Bacillus subtilis groEL (Chaperonin GroEL)

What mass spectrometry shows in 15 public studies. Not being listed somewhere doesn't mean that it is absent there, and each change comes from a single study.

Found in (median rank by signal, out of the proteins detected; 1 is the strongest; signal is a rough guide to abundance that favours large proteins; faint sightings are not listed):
- pellicle biofilm  rank 7 of 2500 (1 study)
- spores  rank 27 of 1300 (1 study)
- spores and germinating cells  rank 29 of 1500 (1 study)
- cultured cells  rank 33 of 1700 (8 studies, middle half 9 to 48)
- endospores  rank 85 of 140 (1 study)

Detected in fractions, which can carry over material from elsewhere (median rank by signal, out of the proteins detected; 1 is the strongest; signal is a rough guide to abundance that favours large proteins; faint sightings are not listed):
- cultured cells, culture medium  rank 10 of 1300 (1 study)
- cultured cells, soluble fraction  rank 18 of 1700 (1 study)
- cultured cells, cytosol  rank 16 of 930 (2 studies, 6 to 27)

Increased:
- Bacillus subtilis PY79 wild-type cells | 3% ethanol (60 min) vs untreated | 4× (n=3)
- Bacillus subtilis PY79 cells with clean deletion of rsbRA-rsbS and all other stressosome components | 3% ethanol (60 min) vs untreated, in stressosome deletion strain | 4.4× (n=3)
- Bacillus subtilis PY79 cells with stop codons in rsbRA and rsbS and deletion of other stressosome components | 3% ethanol (60 min) vs untreated, in rsbRA/rsbS stop-codon strain | 5.3× (n=3)
- Bacillus subtilis cultures grown in LB medium at 37 °C | 15 min at 54 °C vs before heat shock, wild type | 7.8× (n=3)
- Bacillus subtilis cultures grown in LB medium at 37 °C | 30 min at 54 °C vs before heat shock, wild type | 9.3× (n=3)
- Bacillus subtilis cultures grown in LB medium at 37 °C | 60 min at 54 °C vs before heat shock, wild type | 8.3× (n=3)
- Bacillus subtilis cultures grown in LB medium at 37 °C | 15 min at 54 °C vs before heat shock, ymcA deletion | 6.9× (n=3); this study has 2 more such comparisons
- Bacillus subtilis 168 cells grown in LB | transition phase vs late exponential phase, (p)ppGpp0 mutant | 3.8× (n=4)
- Bacillus subtilis 168 cells grown in LB | transition phase vs late exponential phase, (p)ppGpp0 ymcA double mutant | 1.9× (n=4)
- Bacillus subtilis 168 cells grown in LB | ymcA deletion vs wild type, late exponential phase | 1.9× (n=4)

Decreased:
- cytosolic proteins of Bacillus subtilis 168 trp+ grown in Belitsky minimal medium | 1 mM diamide for 1 h vs untreated control | 1.5× (n=3)